# ILF2 (Interleukin enhancer binding factor 2) in Bos taurus

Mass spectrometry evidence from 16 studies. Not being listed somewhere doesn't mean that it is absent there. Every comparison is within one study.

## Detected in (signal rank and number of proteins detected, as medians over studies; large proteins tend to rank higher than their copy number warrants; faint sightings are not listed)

  peripheral blood lymphocytes [rank 160 of 1900 (1 study)]
  anterior pituitary [rank 540 of 3800 (1 study)]
  granulosa cells [rank 590 of 4100 (1 study)]
  submandibular gland [rank 520 of 3100 (1 study)]
  testis [rank 750 of 4400 (1 study)]
  cumulus cells [rank 560 of 2100 (1 study)]
  endometrial epithelial cells [rank 530 of 1700 (1 study)]
  arcuate nucleus [rank 880 of 4300 (1 study)]
  corpus luteum [rank 590 of 1700 (1 study)]
  blastocyst [rank 660 of 2200 (2 studies, 270 to 1100)]
  rumen epithelium [rank 820 of 3000 (1 study)]
  kidney [rank 1200 of 5200 (1 study)]
  MDBK cells (Bos taurus with Caprine alphaherpesvirus 1) [rank 1000 of 3100 (1 study)]
  MDBK cells [rank 1100 of 3100 (1 study)]

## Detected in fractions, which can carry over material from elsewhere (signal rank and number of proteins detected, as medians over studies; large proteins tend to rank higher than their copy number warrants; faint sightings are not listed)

  uterine fluid, extracellular vesicles [rank 340 of 1200 (1 study)]

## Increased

  blastocyst vs 8-12 cell stage, in pools of 4 in vivo-developed embryos from Holstein donor cows: 8.1-fold (n=4)

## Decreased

  estrous cycle day 8-12 vs day 5-7, in corpus luteum of German Fleckvieh dairy cows: 1.8-fold (n=8)